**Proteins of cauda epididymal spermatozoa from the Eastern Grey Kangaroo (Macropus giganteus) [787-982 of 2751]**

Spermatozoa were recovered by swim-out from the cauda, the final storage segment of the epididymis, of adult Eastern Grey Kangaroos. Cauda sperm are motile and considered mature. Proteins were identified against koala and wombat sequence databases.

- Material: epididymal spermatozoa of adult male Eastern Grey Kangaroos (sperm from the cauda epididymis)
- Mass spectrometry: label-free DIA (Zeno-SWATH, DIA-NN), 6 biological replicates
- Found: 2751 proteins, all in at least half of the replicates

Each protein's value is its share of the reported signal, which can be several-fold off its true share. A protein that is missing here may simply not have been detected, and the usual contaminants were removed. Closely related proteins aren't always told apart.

Mitochondrial glutamate carrier 2 (SLC25A18) [A0A6P5LN04] from Phascolarctos cinereus: 170 ppm; Signal peptidase complex catalytic subunit SEC11 (SEC11C) [A0A4X2K8E0] from Vombatus ursinus: 170 ppm; Alpha-1-antichymotrypsin-like (LOC110220921) [A0A6P5LQZ2] from Phascolarctos cinereus: 170 ppm; Mannosyl-oligosaccharide glucosidase (MOGS) [A0A6P5LY69] from Phascolarctos cinereus: 170 ppm; Delta-1-pyrroline-5-carboxylate synthase (ALDH18A1) [A0A4X2JPA0] from Vombatus ursinus: 170 ppm; EF-hand domain-containing protein (A0A4X2KLB3) from Vombatus ursinus: 170 ppm; Ciliary microtubule associated protein 1B (CIMAP1B) [A0A4X2KCU9] from Vombatus ursinus: 170 ppm; Protein 4.2 (EPB42) [A0A4X2KE43] from Vombatus ursinus: 170 ppm; Guanine nucleotide-binding protein subunit alpha (GNAQ) [A0A6P5L361] from Phascolarctos cinereus: 170 ppm; Cilia- and flagella-associated protein 45 (CFAP45) [A0A6P5JGQ2] from Phascolarctos cinereus: 170 ppm; Phospholipid-transporting ATPase (ATP8A2) [A0A6P5L381] from Phascolarctos cinereus: 170 ppm; Heat shock protein 105 kDa (HSPH1) [A0A6P5L4X4] from Phascolarctos cinereus: 170 ppm; Guanine nucleotide-binding protein G(K) subunit alpha isoform X1 (GNAI3) [A0A6P5LIK5] from Phascolarctos cinereus: 170 ppm; Annexin (ANXA5) [A0A6P5LZT2] from Phascolarctos cinereus: 170 ppm; Phosphatidate cytidylyltransferase, mitochondrial (TAMM41) [A0A4X2KXQ2] from Vombatus ursinus: 170 ppm; Histone deacetylase 11 (HDAC11) [A0A4X2L5R4] from Vombatus ursinus: 170 ppm; Serine/threonine-protein phosphatase 2A activator (PTPA) [A0A6P5IH92] from Phascolarctos cinereus: 170 ppm.
Serine/threonine-protein phosphatase (PPP1CB) [A0A4X2LN64] from Vombatus ursinus: 170 ppm; GrpE protein homolog (GRPEL1) [A0A6P5KSZ1] from Phascolarctos cinereus: 170 ppm; Dolichyl-diphosphooligosaccharide--protein glycosyltransferase subunit 2 (RPN2) [A0A4X2L0W8] from Vombatus ursinus: 170 ppm; Regulator of microtubule dynamics protein 1 (RMDN1) [A0A4X2KBR4] from Vombatus ursinus: 170 ppm; Ubiquitin-like modifier-activating enzyme 6 (UBA6) [A0A4X2L2J4] from Vombatus ursinus: 160 ppm; Tektin (TEKT1) [A0A6P5IDW3] from Phascolarctos cinereus: 160 ppm; Casein kinase I isoform alpha (CSNK1A1) [A0A6P5ID55] from Phascolarctos cinereus: 160 ppm; Coiled-coil domain-containing protein 42 (CCDC42) [A0A6P5IJA7] from Phascolarctos cinereus: 160 ppm; Dynein regulatory complex subunit 4 (GAS8) [A0A6P5KJZ6] from Phascolarctos cinereus: 160 ppm; Threonine synthase-like 1 isoform X2 (THNSL1) [A0A6P5JRE1] from Phascolarctos cinereus: 160 ppm; V-type proton ATPase subunit a (ATP6V0A1) [A0A4X2M3F2] from Vombatus ursinus: 160 ppm; Catenin alpha-1 (CTNNA1) [A0A6P5LU59] from Phascolarctos cinereus: 160 ppm; Mitochondrial import inner membrane translocase subunit TIM44 (TIMM44) [A0A6P5JHT0] from Phascolarctos cinereus: 160 ppm; Coiled-coil domain-containing protein 63 isoform X1 (CCDC63) [A0A6P5IXJ9] from Phascolarctos cinereus: 160 ppm; Cilia and flagella associated protein 276 (CFAP276) [A0A4X2L677] from Vombatus ursinus: 160 ppm; Iron-sulfur cluster assembly factor IBA57, mitochondrial (LOC114040459) [A0A4X2LVS3] from Vombatus ursinus: 160 ppm; Complement C4-A (C4A) [A0A6P5JFV4] from Phascolarctos cinereus: 160 ppm.
inorganic diphosphatase (PPA2) [A0A4X2JX29] from Vombatus ursinus: 160 ppm; Outer mitochondrial membrane lipid metabolism regulator OPA3 (A0A4X2K4P6) from Vombatus ursinus: 160 ppm; Alpha-1,4 glucan phosphorylase (PYGB) [A0A4X2LH89] from Vombatus ursinus: 160 ppm; Small ribosomal subunit protein uS9 (RPS16) [A0A6P5JHX1] from Phascolarctos cinereus: 160 ppm; Zinc finger C2HC domain-containing protein 1B isoform X2 (ZC2HC1B) [A0A6P5J1F1] from Phascolarctos cinereus: 160 ppm; Anion exchange protein (SLC4A1) [A0A6P5L5B7] from Phascolarctos cinereus: 160 ppm; Bifunctional phosphoribosylaminoimidazole carboxylase/phosphoribosylaminoimidazole succinocarboxamide synthetase (PAICS) [A0A4X2KQC2] from Vombatus ursinus: 160 ppm; Signal peptidase complex subunit 3 (SPCS3) [A0A4X2KBT1] from Vombatus ursinus: 160 ppm; Cytochrome c oxidase subunit 5A, mitochondrial (LOC114042642) [A0A4X2L3C6] from Vombatus ursinus: 160 ppm; NOP2/Sun RNA methyltransferase 3 (NSUN3) [A0A4X2JM98] from Vombatus ursinus: 160 ppm; Stress-induced-phosphoprotein 1 (STIP1) [A0A6P5IS91] from Phascolarctos cinereus: 160 ppm; Transgelin (TAGLN2) [A0A4X2K0W6] from Vombatus ursinus: 160 ppm; Protein phosphatase 1 regulatory subunit 7 (PPP1R7) [A0A6P5KJP9] from Phascolarctos cinereus: 160 ppm; Adenylate kinase 7 (AK7) [A0A4X2JU22] from Vombatus ursinus: 160 ppm; LOW QUALITY PROTEIN: catenin beta-1 (CTNNB1) [A0A6P5KEL1] from Phascolarctos cinereus: 160 ppm; 40S ribosomal protein S12 (RPS12) [A0A6P5KB91] from Phascolarctos cinereus: 160 ppm; UTP--glucose-1-phosphate uridylyltransferase (UGP2) [A0A4X2KYE6] from Vombatus ursinus: 160 ppm.
Metaxin (MTX1) [A0A4X2LEE1] from Vombatus ursinus: 160 ppm; Long-chain-fatty-acid--CoA ligase (ACSL1) [A0A4X2KFR4] from Vombatus ursinus: 160 ppm; Small ribosomal subunit protein eS1 (RPS3A) [A0A4X2KZP7] from Vombatus ursinus: 160 ppm; LOW QUALITY PROTEIN: interferon-inducible GTPase 5-like (LOC110220251) [A0A6P5LUB1] from Phascolarctos cinereus: 160 ppm; Ectonucleoside triphosphate diphosphohydrolase 2 (ENTPD2) [A0A4X2K837] from Vombatus ursinus: 160 ppm; Neural cell adhesion molecule 1 (NCAM1) [A0A4X2LUY0] from Vombatus ursinus: 160 ppm; Adenylosuccinate lyase (ADSL) [A0A6P5K011] from Phascolarctos cinereus: 160 ppm; Rho GDP-dissociation inhibitor 1 (ARHGDIA) [A0A4X2KPF1] from Vombatus ursinus: 160 ppm; Acyl-protein thioesterase 1 (LYPLA1) [A0A6P5LWH2] from Phascolarctos cinereus: 150 ppm; Large ribosomal subunit protein uL11 (RPL12) [A0A4X2L8L8] from Vombatus ursinus: 150 ppm; Sorting and assembly machinery component 50 homolog (SAMM50) [A0A4X2KAI7] from Vombatus ursinus: 150 ppm; Elongation factor 1-beta (EEF1B2) [A0A6P5JBG6] from Phascolarctos cinereus: 150 ppm; DnaJ homolog subfamily A member 4 isoform X2 (DNAJA4) [A0A6P5JKF0] from Phascolarctos cinereus: 150 ppm; Inosine-uridine preferring nucleoside hydrolase-like (LOC110212727) [A0A6P5KY89] from Phascolarctos cinereus: 150 ppm; Alpha-1,4 glucan phosphorylase (PYGL) [A0A4X2KIW9] from Vombatus ursinus: 150 ppm; Mesencephalic astrocyte derived neurotrophic factor (MANF) [A0A4X2LLM7] from Vombatus ursinus: 150 ppm; Elongation factor Tu (TUFM) [A0A6P5LY49] from Phascolarctos cinereus: 150 ppm.
N-acetylglucosamine-6-phosphate deacetylase (AMDHD2) [A0A6P5M114] from Phascolarctos cinereus: 150 ppm; Syntaxin-12 (LOC114044880) [A0A4X2LUS6] from Vombatus ursinus: 150 ppm; 60S ribosomal protein L18a (RPL18A) [A0A6P5M8I6] from Phascolarctos cinereus: 150 ppm; Delta(3,5)-Delta(2,4)-dienoyl-CoA isomerase, mitochondrial (ECH1) [A0A6P5JIG6] from Phascolarctos cinereus: 150 ppm; Activated RNA polymerase II transcriptional coactivator p15 (SUB1) [A0A4X2K8E7] from Vombatus ursinus: 150 ppm; Glycerophosphodiester phosphodiesterase domain containing 1 (GDPD1) [A0A4X2KXI0] from Vombatus ursinus: 150 ppm; Nucleolin (NCL) [A0A6P5J0F2] from Phascolarctos cinereus: 150 ppm; Dehydrogenase/reductase 7 (DHRS7) [A0A4X2LFA6] from Vombatus ursinus: 150 ppm; Lysophospholipase D GDPD3 (GDPD3) [A0A4X2KHB4] from Vombatus ursinus: 150 ppm; Cytoplasmic dynein 1 heavy chain 1 (DYNC1H1) [A0A4X2K5T3] from Vombatus ursinus: 150 ppm; Cilia- and flagella-associated protein 57 (CFAP57) [A0A6P5JCI2] from Phascolarctos cinereus: 150 ppm; ERO1-like protein beta (ERO1B) [A0A6P5LDI6] from Phascolarctos cinereus: 150 ppm; Actin-related protein 2/3 complex subunit 4 (ARPC4) [A0A4X2KZ86] from Vombatus ursinus: 150 ppm; AFG3-like protein 2 isoform X1 (AFG3L2) [A0A6P5K9E7] from Phascolarctos cinereus: 150 ppm; Cysteine and glycine-rich protein 1 (CSRP1) [A0A6P5LJP1] from Phascolarctos cinereus: 150 ppm; OCIA domain-containing protein 1 (OCIAD1) [A0A4X2KT91] from Vombatus ursinus: 150 ppm; Annexin (ANXA4) [A0A4X2L420] from Vombatus ursinus: 150 ppm.
NFU1 iron-sulfur cluster scaffold homolog, mitochondrial (NFU1) [A0A4X2L3P9] from Vombatus ursinus: 150 ppm; Arp2/3 complex 34 kDa subunit (ARPC2) [A0A4X2JUD3] from Vombatus ursinus: 150 ppm; Actin-related protein 2/3 complex subunit (ARPC1A) [A0A6P5M0L9] from Phascolarctos cinereus: 150 ppm; S-formylglutathione hydrolase (ESD) [A0A6P5KW18] from Phascolarctos cinereus: 150 ppm; Proliferation-associated protein 2G4 (PA2G4) [A0A4X2M9J0] from Vombatus ursinus: 150 ppm; Dehydrogenase/reductase 4 (LOC114028859) [A0A4X2M7U9] from Vombatus ursinus: 150 ppm; NSFL1 cofactor p47 (NSFL1C) [A0A6P5KNI5] from Phascolarctos cinereus: 150 ppm; Large ribosomal subunit protein P2 (A0A4X2L1B2) from Vombatus ursinus: 150 ppm; LOW QUALITY PROTEIN: testis anion transporter 1 (SLC26A8) [A0A6P5LHY8] from Phascolarctos cinereus: 140 ppm; Large ribosomal subunit protein uL2 (RPL8) [A0A4X2MFL8] from Vombatus ursinus: 140 ppm; Filamin-A isoform X1 (FLNA) [A0A6P5JAX7] from Phascolarctos cinereus: 140 ppm; Chloride intracellular channel protein (CLIC1) [A0A6P5J767] from Phascolarctos cinereus: 140 ppm; Carboxypeptidase Q (CPQ) [A0A6P5IU26] from Phascolarctos cinereus: 140 ppm; Importin subunit beta-1 (KPNB1) [A0A4X2KB69] from Vombatus ursinus: 140 ppm; Catalase (CAT) [A0A6P5IBC7] from Phascolarctos cinereus: 140 ppm; Calcium-transporting ATPase (ATP2B1) [A0A4X2L5V3] from Vombatus ursinus: 140 ppm; Lon protease homolog, mitochondrial (LONP1) [A0A4X2MDQ3] from Vombatus ursinus: 140 ppm.
Nuclear pore membrane glycoprotein 210-like isoform X4 (NUP210L) [A0A6P5KP13] from Phascolarctos cinereus: 140 ppm; Large ribosomal subunit protein uL4 (RPL4) [A0A4X2LP87] from Vombatus ursinus: 140 ppm; 40S ribosomal protein S15 (RPS15) [A0A6P5M1B4] from Phascolarctos cinereus: 140 ppm; Nucleoside diphosphate kinase homolog 7 (NME7) [A0A4X2K7S9] from Vombatus ursinus: 140 ppm; DnaJ homolog subfamily B member 6 isoform X1 (DNAJB6) [A0A6P5M3W4] from Phascolarctos cinereus: 140 ppm; Transmembrane 9 superfamily member (TM9SF2) [A0A4X2LH01] from Vombatus ursinus: 140 ppm; thioredoxin-disulfide reductase (NADPH) (TXNRD2) [A0A6P5L1D4] from Phascolarctos cinereus: 140 ppm; Polyamine oxidase (PAOX) [A0A4X2LEL2] from Vombatus ursinus: 140 ppm; Mitochondrial import inner membrane translocase subunit (TIMM13) [A0A4X2L751] from Vombatus ursinus: 140 ppm; RNA helicase (LOC110192456) [A0A6P5IKK8] from Phascolarctos cinereus: 140 ppm; Inositol polyphosphate 1-phosphatase (INPP1) [A0A6P5KU53] from Phascolarctos cinereus: 140 ppm; Core Histone H2A/H2B/H3 domain-containing protein (LOC114044631) [A0A4X2LH41] from Vombatus ursinus: 140 ppm; Cilia and flagella associated protein 70 (CFAP70) [A0A4X2L7Q5] from Vombatus ursinus: 140 ppm; Actin related protein 3 (ACTR3) [A0A4X2KD16] from Vombatus ursinus: 140 ppm; Centromere protein A (CENPA) [A0A4X2LTE3] from Vombatus ursinus: 140 ppm; Heterogeneous nuclear ribonucleoprotein K (HNRNPK) [A0A6P5INJ8] from Phascolarctos cinereus: 140 ppm; Dynein axonemal heavy chain 1 (DNAH1) [A0A6P5IYN3] from Phascolarctos cinereus: 140 ppm.
40S ribosomal protein S7 (RPS7) [A0A4X2KLY5] from Vombatus ursinus: 140 ppm; S-phase kinase-associated protein 1 (SKP1) [A0A4X2KI46] from Vombatus ursinus: 140 ppm; DnaJ homolog subfamily B member 13 (DNAJB13) [A0A6P5KJU4] from Phascolarctos cinereus: 140 ppm; Enoyl-CoA hydratase domain-containing protein 2, mitochondrial (ECHDC2) [A0A6P5KD60] from Phascolarctos cinereus: 140 ppm; Fatty acid synthase (FASN) [A0A6P5LE02] from Phascolarctos cinereus: 140 ppm; AP-2 complex subunit mu (AP2M1) [A0A4X2M9N7] from Vombatus ursinus: 140 ppm; Aspartoacylase (ASPA) [A0A4X2MC53] from Vombatus ursinus: 140 ppm; Aldo-keto reductase family 7 like/pseudo (AKR7L) [A0A4X2K763] from Vombatus ursinus: 140 ppm; Vesicle-trafficking protein SEC22b (SEC22B) [A0A4X2KK27] from Vombatus ursinus: 140 ppm; [tau protein] kinase (GSK3A) [A0A4X2KU14] from Vombatus ursinus: 140 ppm; carnitine O-palmitoyltransferase (CPT1A) [A0A4X2M377] from Vombatus ursinus: 140 ppm; Protein S100-A10 (S100A10) [A0A6P5LVK7] from Phascolarctos cinereus: 140 ppm; Heterogeneous nuclear ribonucleoprotein D-like (HNRNPDL) [A0A6P5KHW6] from Phascolarctos cinereus: 140 ppm; SET nuclear proto-onco (SET) [A0A4X2L7D8] from Vombatus ursinus: 140 ppm; PTTG1 interacting protein (PTTG1IP) [A0A4X2MCU4] from Vombatus ursinus: 140 ppm; Coiled-coil domain-containing protein 183 isoform X1 (CCDC183) [A0A6P5JTX8] from Phascolarctos cinereus: 140 ppm; ADP-ribosylation factor 6 (ARF6) [A0A4X2KK74] from Vombatus ursinus: 140 ppm.
Cilia and flagella associated protein 210 (CFAP210) [A0A4X2LY63] from Vombatus ursinus: 140 ppm; ADP/ATP translocase (SLC25A4) [A0A4X2KA74] from Vombatus ursinus: 140 ppm; Phosphoenolpyruvate carboxykinase [GTP], mitochondrial (PCK2) [A0A4X2M7X3] from Vombatus ursinus: 140 ppm; NADH-cytochrome b5 reductase (LOC110221072) [A0A6P5LYH1] from Phascolarctos cinereus: 140 ppm; Centromere protein V (A0A4X2KDX6) from Vombatus ursinus: 140 ppm; Cytochrome b5 domain-containing protein 1 (CYB5D1) [A0A4X2JYG0] from Vombatus ursinus: 140 ppm; Cilia- and flagella-associated protein 57 (CFAP57) [A0A4X2JTU2] from Vombatus ursinus: 140 ppm; Vesicle-fusing ATPase (NSF) [A0A4X2KRW0] from Vombatus ursinus: 140 ppm; Cytochrome c oxidase subunit 7A2-like, mitochondrial (LOC114045115) [A0A4X2JUH2] from Vombatus ursinus: 140 ppm; Calpain small subunit 1 isoform X1 (CAPNS1) [A0A6P5JQG4] from Phascolarctos cinereus: 140 ppm; Stabilizer of axonemal microtubules 1 (SAXO1) [A0A6P5LI90] from Phascolarctos cinereus: 140 ppm; 26S proteasome non-ATPase regulatory subunit 4 (LOC110216678) [A0A6P5L840] from Phascolarctos cinereus: 140 ppm; Decorin (DCN) [A0A6P5LU77] from Phascolarctos cinereus: 140 ppm; Iron-sulfur cluster assembly factor IBA57, mitochondrial (IBA57) [A0A6P5LD33] from Phascolarctos cinereus: 140 ppm; 26S proteasome regulatory subunit 10B (PSMC6) [A0A4X2KDK9] from Vombatus ursinus: 140 ppm; Cullin-4A (CUL4A) [A0A6P5II46] from Phascolarctos cinereus: 140 ppm; 26S proteasome non-ATPase regulatory subunit 11 (PSMD11) [A0A6P5I9J4] from Phascolarctos cinereus: 140 ppm.
Small glutamine-rich tetratricopeptide repeat-containing protein alpha (SGTA) [A0A6P5M1N9] from Phascolarctos cinereus: 140 ppm; Large ribosomal subunit protein uL22 (LOC110207990) [A0A6P5K7L8] from Phascolarctos cinereus: 140 ppm; 26S proteasome non-ATPase regulatory subunit 14 (PSMD14) [A0A4X2LSG8] from Vombatus ursinus: 130 ppm; 2-amino-3-ketobutyrate coenzyme A ligase, mitochondrial (GCAT) [A0A6P5JV52] from Phascolarctos cinereus: 130 ppm; Acetyl-CoA acetyltransferase, cytosolic (ACAT2) [A0A6P5KCU5] from Phascolarctos cinereus: 130 ppm; Large proline-rich protein BAG6 (BAG6) [A0A6P5J8L7] from Phascolarctos cinereus: 130 ppm; Calcium/calmodulin-dependent protein kinase type IV (CAMK4) [A0A4X2KGD6] from Vombatus ursinus: 130 ppm; [Pyruvate dehydrogenase [acetyl-transferring]]-phosphatase 1, mitochondrial (PDP1) [A0A4X2JN88] from Vombatus ursinus: 130 ppm; Spermatosis associated 19 (SPATA19) [A0A4X2LW40] from Vombatus ursinus: 130 ppm; Staphylococcal nuclease domain-containing protein (SND1) [A0A6P5LQ20] from Phascolarctos cinereus: 130 ppm; Heterogeneous nuclear ribonucleoproteins A2/B1 (HNRNPA2B1) [A0A6P5KTB9] from Phascolarctos cinereus: 130 ppm; Heat shock 70 kDa protein 4L (HSPA4L) [A0A6P5KIA7] from Phascolarctos cinereus: 130 ppm; Eukaryotic initiation factor 4A-III (EIF4A3) [A0A4X2KS98] from Vombatus ursinus: 130 ppm; Annexin (ANXA11) [A0A6P5LT16] from Phascolarctos cinereus: 130 ppm; Serine/threonine-protein phosphatase (PPP1CA) [A0A4X2M3Q8] from Vombatus ursinus: 130 ppm; 26S proteasome regulatory subunit 7 (PSMC2) [A0A4X2L2Z1] from Vombatus ursinus: 130 ppm; Radixin (RDX) [A0A6P5L0P4] from Phascolarctos cinereus: 130 ppm.
Proteasome subunit alpha type (PSMA8) [A0A6P5J0J7] from Phascolarctos cinereus: 130 ppm; aldose reductase (AKR1B1) [A0A6P5LK20] from Phascolarctos cinereus: 130 ppm; Large ribosomal subunit protein uL23 (RPL23A) [A0A6P5IJP7] from Phascolarctos cinereus: 130 ppm; Plasminogen receptor with a C-terminal lysine (PLGRKT) [A0A4X2KHB6] from Vombatus ursinus: 130 ppm; non-specific serine/threonine protein kinase (LOC114031167) [A0A4X2KYD5] from Vombatus ursinus: 130 ppm; Presequence protease, mitochondrial (PITRM1) [A0A6P5KNT2] from Phascolarctos cinereus: 130 ppm; peptidylprolyl isomerase (LOC114047072) [A0A4X2K422] from Vombatus ursinus: 130 ppm; Large ribosomal subunit protein uL3 (RPL3) [A0A4X2K3F7] from Vombatus ursinus: 130 ppm; 26S proteasome regulatory subunit 6B (PSMC4) [A0A4X2M2U7] from Vombatus ursinus: 130 ppm; Cold-inducible RNA-binding protein (CIRBP) [A0A6P5M1H2] from Phascolarctos cinereus: 130 ppm; 2-oxoadipate dehydrogenase complex component E1 (DHTKD1) [A0A6P5LBN3] from Phascolarctos cinereus: 130 ppm; Actin-related protein 2 (ACTR2) [A0A6P5K7Z9] from Phascolarctos cinereus: 130 ppm; Large ribosomal subunit protein uL5 (RPL11) [A0A4X2LXL3] from Vombatus ursinus: 130 ppm; LOW QUALITY PROTEIN: poly(RC)-binding protein 2 (PCBP2) [A0A6P5ITR6] from Phascolarctos cinereus: 130 ppm; Solute carrier family 46 member 2 (SLC46A2) [A0A4X2K6Y1] from Vombatus ursinus: 130 ppm; Ubiquitin carboxyl-terminal hydrolase (UCHL5) [A0A4X2KM96] from Vombatus ursinus: 130 ppm; Nucleophosmin (NPM1) [A0A6P5KQJ6] from Phascolarctos cinereus: 130 ppm.
S-adenosylmethionine synthase (MAT2A) [A0A4X2KPF3] from Vombatus ursinus: 130 ppm; Dehydrogenase/reductase SDR family member 11 (DHRS11) [A0A6P5KUF7] from Phascolarctos cinereus: 130 ppm; Small ribosomal subunit protein eS17 (RPS17) [A0A6P5L7J4] from Phascolarctos cinereus: 130 ppm; Glycerol-3-phosphate dehydrogenase [NAD(+)] (LOC114050467) [A0A4X2LQC7] from Vombatus ursinus: 130 ppm; RAN binding protein 17 (RANBP17) [A0A4X2JR10] from Vombatus ursinus: 130 ppm; Electron transfer flavoprotein regulatory factor 1 (ETFRF1) [A0A4X2LH12] from Vombatus ursinus: 130 ppm; Sidoreflexin (SFXN1) [A0A4X2JML9] from Vombatus ursinus: 130 ppm; Profilin (PFN3) [A0A6P5L916] from Phascolarctos cinereus: 130 ppm; E3 ubiquitin-protein ligase synoviolin (SYVN1) [A0A4X2K173] from Vombatus ursinus: 130 ppm.